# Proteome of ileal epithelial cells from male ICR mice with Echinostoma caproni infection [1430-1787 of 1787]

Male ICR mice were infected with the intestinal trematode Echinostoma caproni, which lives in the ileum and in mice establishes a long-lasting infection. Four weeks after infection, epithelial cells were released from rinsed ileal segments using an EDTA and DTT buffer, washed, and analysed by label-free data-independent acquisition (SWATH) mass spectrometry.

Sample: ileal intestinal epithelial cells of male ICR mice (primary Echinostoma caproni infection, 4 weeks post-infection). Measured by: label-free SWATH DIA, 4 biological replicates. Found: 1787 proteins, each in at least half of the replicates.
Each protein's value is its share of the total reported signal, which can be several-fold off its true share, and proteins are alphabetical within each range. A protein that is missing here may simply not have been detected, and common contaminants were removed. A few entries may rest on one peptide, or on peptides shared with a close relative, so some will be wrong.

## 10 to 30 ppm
symbol	accession	description
Abat	P61922	4-aminobutyrate aminotransferase, mitochondrial
Abr	Q5SSL4	Active breakpoint cluster region-related protein
Acbd3	Q8BMP6	Golgi resident protein GCP60
Ace2	Q8R0I0	Angiotensin-converting enzyme 2
Acsf3	Q3URE1	Malonate--CoA ligase ACSF3, mitochondrial
Acyp1	P56376	Acylphosphatase-1
Add1	Q9QYC0	Alpha-adducin
Agmat	A2AS89	Guanidino acid hydrolase, mitochondrial
Agps	Q8C0I1	Alkyldihydroxyacetonephosphate synthase, peroxisomal
Akr1b8	P45377	Aldose reductase-related protein 2
Alcam	Q61490	CD166 antigen
Ap1m2	Q9WVP1	AP-1 complex subunit mu-2
Apob	E9Q414	Apolipoprotein B-100
Arih1	Q9Z1K5	E3 ubiquitin-protein ligase ARIH1
As3mt	Q91WU5	Arsenite methyltransferase
Asah2	Q9JHE3	Neutral ceramidase
Atxn2l	Q7TQH0	Ataxin-2-like protein
Bcam	Q9R069	Basal cell adhesion molecule
Bpgm	P15327	Bisphosphoglycerate mutase
Bphl	Q8R164	Serine hydrolase BPHL
Bzw2	Q91VK1	eIF5-mimic protein 1
C4b	P01029	Complement C4-B
Cbx1	P83917	Chromobox protein homolog 1
Cd38	P56528	ADP-ribosyl cyclase/cyclic ADP-ribose hydrolase 1
Cd59a	O55186	CD59A glycoprotein
Cd9	P40240	CD9 antigen
Ceacam1	P31809	Cell adhesion molecule CEACAM1
Ces1f	Q91WU0	Carboxylesterase 1F
Ces2a	Q8QZR3	Pyrethroid hydrolase Ces2a
Chmp4b	Q9D8B3	Charged multivesicular body protein 4b
Coasy	Q9DBL7	Bifunctional coenzyme A synthase
Col6a1	Q04857	Collagen alpha-1(VI) chain
Cops6	O88545	COP9 signalosome complex subunit 6
Cox20	Q9D7J4	Cytochrome c oxidase assembly protein COX20, mitochondrial
Cox7a1	P56392	Cytochrome c oxidase subunit 7A1, mitochondrial
Cox7c	P17665	Cytochrome c oxidase subunit 7C, mitochondrial
Cpa1	Q7TPZ8	Carboxypeptidase A1
Cpd	O89001	Carboxypeptidase D
Cr1l	Q64735	Complement component receptor 1-like protein
Creld2	Q9CYA0	Protein disulfide isomerase Creld2
Csnk2b	P67871	Casein kinase II subunit beta
Cspg4	Q8VHY0	Chondroitin sulfate proteoglycan 4
Cstf3	Q99LI7	Cleavage stimulation factor subunit 3
Ctnnbl1	Q9CWL8	Beta-catenin-like protein 1
Ctrc	Q3SYP2	Chymotrypsin-C
Ctsa	P16675	Lysosomal protective protein
Cul3	Q9JLV5	Cullin-3
Cuta	Q9CQ89	Protein CutA
Cyp4f3	Q99N16	Cytochrome P450 4F3
Czib	Q8BHG2	CXXC motif containing zinc binding protein
Dctn1	O08788	Dynactin subunit 1
Ddah1	Q9CWS0	N(G),N(G)-dimethylarginine dimethylaminohydrolase 1
Ddx21	Q9JIK5	Nucleolar RNA helicase 2
Dgat1	Q9Z2A7	Diacylglycerol O-acyltransferase 1
Dpp7	Q9ET22	Dipeptidyl peptidase 2
Drg1	P32233	Developmentally-regulated GTP-binding protein 1
Dsg2	O55111	Desmoglein-2
Dync1i2	O88487	Cytoplasmic dynein 1 intermediate chain 2
Eif3j2	Q66JS6	Eukaryotic translation initiation factor 3 subunit J-B
Eif4g2	Q62448	Eukaryotic translation initiation factor 4 gamma 2
Eif4h	Q9WUK2	Eukaryotic translation initiation factor 4H
Eloc	P83940	Elongin-C
Emc2	Q9CRD2	ER membrane protein complex subunit 2
Enpp7	Q3TIW9	Ectonucleotide pyrophosphatase/phosphodiesterase family member 7
Entpd2	O55026	Ectonucleoside triphosphate diphosphohydrolase 2
Entpd5	Q9WUZ9	Ectonucleoside triphosphate diphosphohydrolase 5
Epb41l3	Q9WV92	Band 4.1-like protein 3
Ephx1	Q9D379	Epoxide hydrolase 1
Ewsr1	Q61545	RNA-binding protein EWS
Fbln5	Q9WVH9	Fibulin-5
Fermt3	Q8K1B8	Fermitin family homolog 3
Fus	P56959	RNA-binding protein FUS
Gbp1	Q01514	Guanylate-binding protein 1
Gfm1	Q8K0D5	Elongation factor G, mitochondrial
Ggt1	Q60928	Glutathione hydrolase 1 proenzyme
Glrx5	Q80Y14	Glutaredoxin-related protein 5, mitochondrial
Gne	Q91WG8	Bifunctional UDP-N-acetylglucosamine 2-epimerase/N-acetylmannosamine kinase
Golt1b	Q9CR60	Vesicle transport protein GOT1B
Gp2	Q9D733	Pancreatic secretory granule membrane major glycoprotein GP2
Gpt	Q8QZR5	Alanine aminotransferase 1
Gsk3b	Q9WV60	Glycogen synthase kinase-3 beta
Gstz1	Q9WVL0	Maleylacetoacetate isomerase
H1-0	P10922	Histone H1.0
H1-4	P43274	Histone H1.4
H1-5	P43276	Histone H1.5
Hdac1	O09106	Histone deacetylase 1
Hdhd2	Q3UGR5	Haloacid dehalogenase-like hydrolase domain-containing protein 2
Hip1r	Q9JKY5	Huntingtin-interacting protein 1-related protein
Hmgcl	P38060	Hydroxymethylglutaryl-CoA lyase, mitochondrial
Hmox2	O70252	Heme oxygenase 2
Hnrnpa0	Q9CX86	Heterogeneous nuclear ribonucleoprotein A0
Hnrnpul1	Q8VDM6	Heterogeneous nuclear ribonucleoprotein U-like protein 1
Hp	Q61646	Haptoglobin
Hspa4l	P48722	Heat shock 70 kDa protein 4L
Hspbp1	Q99P31	Hsp70-binding protein 1
Iah1	Q9DB29	Isoamyl acetate-hydrolyzing esterase 1 homolog
Icam1	P13597	Intercellular adhesion molecule 1
Ifi30	Q9ESY9	Gamma-interferon-inducible lysosomal thiol reductase
Ifi35	Q9D8C4	Interferon-induced 35 kDa protein homolog
Ilvbl	Q8BU33	2-hydroxyacyl-CoA lyase 2
Ipo9	Q91YE6	Importin-9
Ist1	Q9CX00	IST1 homolog
Itga2	Q62469	Integrin alpha-2
Kpna2	P52293	Importin subunit alpha-1
Kpna4	O35343	Importin subunit alpha-3
Ktn1	Q61595	Kinectin
Lama4	P97927	Laminin subunit alpha-4
Lgalsl	Q8VED9	Galectin-related protein
Lima1	Q9ERG0	LIM domain and actin-binding protein 1
Lrpap1	P55302	Alpha-2-macroglobulin receptor-associated protein
Lsm2	O35900	U6 snRNA-associated Sm-like protein LSm2
Lsm6	P62313	U6 snRNA-associated Sm-like protein LSm6
Magohb	Q9CQL1	Protein mago nashi homolog 2
Man2c1	Q91W89	Alpha-mannosidase 2C1
Map2k2	Q63932	Dual specificity mitogen-activated protein kinase kinase 2
Matr3	Q8K310	Matrin-3
Mcm4	P49717	DNA replication licensing factor MCM4
Mecr	Q9DCS3	Enoyl-[acyl-carrier-protein] reductase, mitochondrial
Micos10	Q7TNS2	MICOS complex subunit Mic10
Mlec	Q6ZQI3	Malectin
Mrpl2	Q9D773	Large ribosomal subunit protein uL2m
Mrps27	Q8BK72	Small ribosomal subunit protein mS27
mt-Co3	P00416	Cytochrome c oxidase subunit 3
Myo18a	Q9JMH9	Unconventional myosin-XVIIIa
Myof	Q69ZN7	Myoferlin
Naa15	Q80UM3	N-alpha-acetyltransferase 15, NatA auxiliary subunit
Naa50	Q6PGB6	N-alpha-acetyltransferase 50
Nampt	Q99KQ4	Nicotinamide phosphoribosyltransferase
Napa	Q9DB05	Alpha-soluble NSF attachment protein
Nceh1	Q8BLF1	Neutral cholesterol ester hydrolase 1
Ndufa10	Q99LC3	NADH dehydrogenase [ubiquinone] 1 alpha subcomplex subunit 10, mitochondrial
Ndufa2	Q9CQ75	NADH dehydrogenase [ubiquinone] 1 alpha subcomplex subunit 2
Ndufb10	Q9DCS9	NADH dehydrogenase [ubiquinone] 1 beta subcomplex subunit 10
Ndufc2	Q9CQ54	NADH dehydrogenase [ubiquinone] 1 subunit C2
Ndufs2	Q91WD5	NADH dehydrogenase [ubiquinone] iron-sulfur protein 2, mitochondrial
Ndufs8	Q8K3J1	NADH dehydrogenase [ubiquinone] iron-sulfur protein 8, mitochondrial
Niban2	Q8R1F1	Protein Niban 2
Nif3l1	Q9EQ80	NIF3-like protein 1
Nit1	Q8VDK1	Deaminated glutathione amidase
Nmt1	O70310	Glycylpeptide N-tetradecanoyltransferase 1
Nnt	Q61941	NAD(P) transhydrogenase, mitochondrial
Nploc4	P60670	Nuclear protein localization protein 4 homolog
Nqo2	Q9JI75	Ribosyldihydronicotinamide dehydrogenase [quinone]
Nsfl1c	Q9CZ44	NSFL1 cofactor p47
Ntmt1	Q8R2U4	N-terminal Xaa-Pro-Lys N-methyltransferase 1
Nucb2	P81117	Nucleobindin-2
Nudt5	Q9JKX6	ADP-sugar pyrophosphatase
Nudt7	Q99P30	Peroxisomal coenzyme A diphosphatase NUDT7
Numa1	E9Q7G0	Nuclear mitotic apparatus protein 1
Oas1a	P11928	2'-5'-oligoadenylate synthase 1A
Ostc	Q78XF5	Oligosaccharyltransferase complex subunit OSTC
P01629	P01629	Ig kappa chain V-II region 2S1.3
Parp1	P11103	Poly [ADP-ribose] polymerase 1
Pck2	Q8BH04	Phosphoenolpyruvate carboxykinase [GTP], mitochondrial
Pfdn5	Q9WU28	Prefoldin subunit 5
Pitrm1	Q8K411	Presequence protease, mitochondrial
Pla2g7	Q60963	Platelet-activating factor acetylhydrolase
Plcd1	Q8R3B1	1-phosphatidylinositol 4,5-bisphosphate phosphodiesterase delta-1
Plekha6	Q7TQG1	Pleckstrin homology domain-containing family A member 6
Plg	P20918	Plasminogen
Pmpca	Q9DC61	Mitochondrial-processing peptidase subunit alpha
Polr2h	Q923G2	DNA-directed RNA polymerases I, II, and III subunit RPABC3
Ppic	P30412	Peptidyl-prolyl cis-trans isomerase C
Ppil1	Q9D0W5	Peptidyl-prolyl cis-trans isomerase-like 1
Ppm1g	Q61074	Protein phosphatase 1G
Ppp2r2a	Q6P1F6	Serine/threonine-protein phosphatase 2A 55 kDa regulatory subunit B alpha isoform
Prkcsh	O08795	Glucosidase 2 subunit beta
Prpsap1	Q9D0M1	Phosphoribosyl pyrophosphate synthase-associated protein 1
Prxl2a	Q9CYH2	Peroxiredoxin-like 2A
Psmd5	Q8BJY1	26S proteasome non-ATPase regulatory subunit 5
Psmd9	Q9CR00	26S proteasome non-ATPase regulatory subunit 9
Pts	Q9R1Z7	6-pyruvoyl tetrahydrobiopterin synthase
Rab18	P35293	Ras-related protein Rab-18
Rbbp4	Q60972	Histone-binding protein RBBP4
Rela	Q04207	Transcription factor p65
Rprd1b	Q9CSU0	Regulation of nuclear pre-mRNA domain-containing protein 1B
RTRAF	Q9CQE8	RNA transcription, translation and transport factor protein
Sae1	Q9R1T2	SUMO-activating enzyme subunit 1
Scarb2	O35114	Lysosome membrane protein 2
Sec61g	P60060	Protein transport protein Sec61 subunit gamma
Sec62	Q8BU14	Translocation protein SEC62
Selenof	Q9ERR7	Selenoprotein F
Serpina1b	P22599	Alpha-1-antitrypsin 1-2
Set	Q9EQU5	Protein SET
Sf3a3	Q9D554	Splicing factor 3A subunit 3
Sfxn1	Q99JR1	Sideroflexin-1
Sh3glb1	Q9JK48	Endophilin-B1
Shpk	Q9D5J6	Sedoheptulokinase
Slc25a18	Q9DB41	Mitochondrial glutamate carrier 2
Slc44a2	Q8BY89	Choline transporter-like protein 2
Slc67a1	Q78KK3	Solute carrier family 22 member 18
Slk	O54988	STE20-like serine/threonine-protein kinase
Smap1	Q91VZ6	Stromal membrane-associated protein 1
Smc1a	Q9CU62	Structural maintenance of chromosomes protein 1A
Smim24	Q0VG18	Small integral membrane protein 24
Smpd2	O70572	Sphingomyelin phosphodiesterase 2
Snrpa1	P57784	U2 small nuclear ribonucleoprotein A'
Snrpg	P62309	Small nuclear ribonucleoprotein G
Snx4	Q91YJ2	Sorting nexin-4
Srprb	P47758	Signal recognition particle receptor subunit beta
St14	P56677	Suppressor of tumorigenicity 14 protein homolog
Stat3	P42227	Signal transducer and activator of transcription 3
Stoml2	Q99JB2	Stomatin-like protein 2, mitochondrial
Supt6h	Q62383	Transcription elongation factor SPT6
Swap70	Q6A028	Switch-associated protein 70
Tax1bp3	Q9DBG9	Tax1-binding protein 3
Tgfb1i1	Q62219	Transforming growth factor beta-1-induced transcript 1 protein
Timm44	O35857	Mitochondrial import inner membrane translocase subunit TIM44
Tjp1	P39447	Tight junction protein 1
Tjp3	Q9QXY1	Tight junction protein ZO-3
Tm9sf4	Q8BH24	Transmembrane 9 superfamily member 4
Tmco1	Q921L3	Calcium load-activated calcium channel
Tmem205	Q91XE8	Transmembrane protein 205
Tmod3	Q9JHJ0	Tropomodulin-3
Tomm34	Q9CYG7	Mitochondrial import receptor subunit TOM34
Tpd52	Q62393	Tumor protein D52
Tpp1	O89023	Tripeptidyl-peptidase 1
Tpp2	Q64514	Tripeptidyl-peptidase 2
Tppp3	Q9CRB6	Tubulin polymerization-promoting protein family member 3
Treh	Q9JLT2	Trehalase
Trmt112	Q9DCG9	Multifunctional methyltransferase subunit TRM112-like protein
Tsg101	Q61187	Tumor susceptibility gene 101 protein
Txnl1	Q8CDN6	Thioredoxin-like protein 1
U2af2	P26369	Splicing factor U2AF 65 kDa subunit
Uba5	Q8VE47	Ubiquitin-like modifier-activating enzyme 5
Ufd1	P70362	Ubiquitin recognition factor in ER-associated degradation protein 1
Ugt1a1	Q63886	UDP-glucuronosyltransferase 1A1
Uqcrh	P99028	Cytochrome b-c1 complex subunit 6, mitochondrial
Vapa	Q9WV55	Vesicle-associated membrane protein-associated protein A
Vkorc1	Q9CRC0	Vitamin K epoxide reductase complex subunit 1
Vps26b	Q8C0E2	Vacuolar protein sorting-associated protein 26B

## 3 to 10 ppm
gene	protein id	description
Abhd11	Q8K4F5	sn-1-specific diacylglycerol lipase ABHD11
Acadsb	Q9DBL1	Short/branched chain specific acyl-CoA dehydrogenase, mitochondrial
Acox3	Q9EPL9	Peroxisomal acyl-coenzyme A oxidase 3
Adgrg7	Q8BM96	Adhesion G-protein coupled receptor G7
Amacr	O09174	Alpha-methylacyl-CoA racemase
Apool	Q78IK4	MICOS complex subunit Mic27
Arg1	Q61176	Arginase-1
Arpin	Q9D0A3	Arpin
Atp8b1	Q148W0	Phospholipid-transporting ATPase IC
Btf3	Q64152	Transcription factor BTF3
Ca4	Q64444	Carbonic anhydrase 4
Carhsp1	Q9CR86	Calcium-regulated heat stable protein 1
Casp6	O08738	Caspase-6
Cavin2	Q63918	Caveolae-associated protein 2
Cd47	Q61735	Leukocyte surface antigen CD47
Chia	Q91XA9	Acidic mammalian chitinase
Chp2	Q9D869	Calcineurin B homologous protein 2
Clns1a	Q61189	Methylosome subunit pICln
Coa7	Q921H9	Cytochrome c oxidase assembly factor 7
Col15a1	O35206	Collagen alpha-1(XV) chain
Cops4	O88544	COP9 signalosome complex subunit 4
Coq9	Q8K1Z0	Ubiquinone biosynthesis protein COQ9, mitochondrial
Ctsh	P49935	Pro-cathepsin H
Cyp2d26	Q8CIM7	Cytochrome P450 2D26
Cyp4b1	Q64462	Cytochrome P450 4B1
Dcn	P28654	Decorin
Dctn2	Q99KJ8	Dynactin subunit 2
Ddc	O88533	Aromatic-L-amino-acid decarboxylase
Ddx46	Q569Z5	Probable ATP-dependent RNA helicase DDX46
Defa-rs2	P17534	Alpha-defensin-related sequence 2
Defa29	P17533	Alpha-defensin 29
Dek	Q7TNV0	Protein DEK
Eif5b	Q05D44	Eukaryotic translation initiation factor 5B
Endod1	Q8C522	Endonuclease domain-containing 1 protein
Enpp3	Q6DYE8	Ectonucleotide pyrophosphatase/phosphodiesterase family member 3
Esam	Q925F2	Endothelial cell-selective adhesion molecule
Esrp1	Q3US41	Epithelial splicing regulatory protein 1
Faah	O08914	Fatty-acid amide hydrolase 1
Fkbp11	Q9D1M7	Peptidyl-prolyl cis-trans isomerase FKBP11
Fxn	O35943	Frataxin, mitochondrial
Galnt6	Q8C7U7	Polypeptide N-acetylgalactosaminyltransferase 6
Gba1	P17439	Lysosomal acid glucosylceramidase
Gdpd1	Q9CRY7	Lysophospholipase D GDPD1
Ggact	Q923B0	Gamma-glutamylaminecyclotransferase
Glb1	P23780	Beta-galactosidase
Hint2	Q9D0S9	Adenosine 5'-monophosphoramidase HINT2
Ighm	P01872	Immunoglobulin heavy constant mu
Itga9	B8JK39	Integrin alpha-9
Lad1	P57016	Ladinin-1
Lasp1	Q61792	LIM and SH3 domain protein 1
Lctl	Q8K1F9	Lactase-like protein
Lipe	P54310	Hormone-sensitive lipase
Lnpep	Q8C129	Leucyl-cystinyl aminopeptidase
Lsm8	Q6ZWM4	U6 snRNA-associated Sm-like protein LSm8
Mgst3	Q9CPU4	Glutathione S-transferase 3, mitochondrial
Mrpl38	Q8K2M0	Large ribosomal subunit protein mL38
Mrpl58	Q8R035	Large ribosomal subunit protein mL62
Mrps7	Q80X85	Small ribosomal subunit protein uS7m
Mtnd4	P03911	NADH-ubiquinone oxidoreductase chain 4
Niban1	Q3UW53	Protein Niban 1
P01801	P01801	Ig heavy chain V-III region J606
Pcmt1	P23506	Protein-L-isoaspartate(D-aspartate) O-methyltransferase
Pdlim1	O70400	PDZ and LIM domain protein 1
Pecr	Q99MZ7	Peroxisomal trans-2-enoyl-CoA reductase
Pnkp	Q9JLV6	Bifunctional polynucleotide phosphatase/kinase
Ppp1r12a	Q9DBR7	Protein phosphatase 1 regulatory subunit 12A
Psph	Q99LS3	Phosphoserine phosphatase
Ptpn6	P29351	Tyrosine-protein phosphatase non-receptor type 6
Ptrh2	Q8R2Y8	Peptidyl-tRNA hydrolase 2, mitochondrial
Reg1	P43137	Lithostathine-1
Reg2	Q08731	Lithostathine-2
Retsat	Q64FW2	All-trans-retinol 13,14-reductase
Rpe	Q8VEE0	Ribulose-phosphate 3-epimerase
S100a8	P27005	Protein S100-A8
Sacm1l	Q9EP69	Phosphatidylinositol-3-phosphatase SAC1
Scaf4	Q7TSH6	SR-related and CTD-associated factor 4
Sec23ip	Q6NZC7	SEC23-interacting protein
Smc3	Q9CW03	Structural maintenance of chromosomes protein 3
Sorbs1	Q62417	Sorbin and SH3 domain-containing protein 1
Srrt	Q99MR6	Serrate RNA effector molecule homolog
Stx7	O70439	Syntaxin-7
Stxbp5	Q8K400	Syntaxin-binding protein 5
Supt5h	O55201	Transcription elongation factor SPT5
Timm13	P62075	Mitochondrial import inner membrane translocase subunit Tim13
Tmx2	Q9D710	Thioredoxin-related transmembrane protein 2
Ubr4	A2AN08	E3 ubiquitin-protein ligase UBR4
Uchl3	Q9JKB1	Ubiquitin carboxyl-terminal hydrolase isozyme L3
Unc45a	Q99KD5	Protein unc-45 homolog A
Ush1c	Q9ES64	Harmonin
Vdac3	Q60931	Non-selective voltage-gated ion channel VDAC3
Vma21	Q78T54	Vacuolar ATPase assembly integral membrane protein Vma21
Wdfy1	E9Q4P1	WD repeat and FYVE domain-containing protein 1
Xrn2	Q9DBR1	5'-3' exoribonuclease 2

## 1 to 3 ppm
gene	protein id	protein
Arf6	P62331	ADP-ribosylation factor 6
Cops8	Q8VBV7	COP9 signalosome complex subunit 8
Cox6a1	P43024	Cytochrome c oxidase subunit 6A1, mitochondrial
Crk	Q64010	Adapter molecule crk
Dpp9	Q8BVG4	Dipeptidyl peptidase 9
Enpp1	P06802	Ectonucleotide pyrophosphatase/phosphodiesterase family member 1
Erh	P84089	Enhancer of rudimentary homolog
Ier3ip1	Q9CR20	Immediate early response 3-interacting protein 1
Ifit3	Q64345	Interferon-induced protein with tetratricopeptide repeats 3
Ighv3-6	P18531	Ig heavy chain V region 3-6
Isg15	Q64339	Ubiquitin-like protein ISG15
Mapk1	P63085	Mitogen-activated protein kinase 1
Mcm5	P49718	DNA replication licensing factor MCM5
Mrpl15	Q9CPR5	Large ribosomal subunit protein uL15m
Mtnd5	P03921	NADH-ubiquinone oxidoreductase chain 5
Myo1b	P46735	Unconventional myosin-Ib
Myo1c	Q9WTI7	Unconventional myosin-Ic
Naa25	Q8BWZ3	N-alpha-acetyltransferase 25, NatB auxiliary subunit
Nipsnap2	O55126	Protein NipSnap homolog 2
Parp4	E9PYK3	Protein mono-ADP-ribosyltransferase PARP4
Pdpn	Q62011	Podoplanin
Ppif	Q99KR7	Peptidyl-prolyl cis-trans isomerase F, mitochondrial
Rab29	Q91YQ1	Ras-related protein Rab-7L1
Slc25a12	Q8BH59	Electrogenic aspartate/glutamate antiporter SLC25A12, mitochondrial
Slc7a8	Q9QXW9	Large neutral amino acids transporter small subunit 2
Smc4	Q8CG47	Structural maintenance of chromosomes protein 4
Srp9	P49962	Signal recognition particle 9 kDa protein
Tmx4	Q8C0L0	Thioredoxin-related transmembrane protein 4
Ubl4a	P21126	Ubiquitin-like protein 4A
Ufl1	Q8CCJ3	E3 UFM1-protein ligase 1
Wdr77	Q99J09	Methylosome protein WDR77

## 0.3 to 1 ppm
gene name	accession	protein name
Fuom	Q8R2K1	Fucose mutarotase
Psmd14	O35593	26S proteasome non-ATPase regulatory subunit 14
Xpo7	Q9EPK7	Exportin-7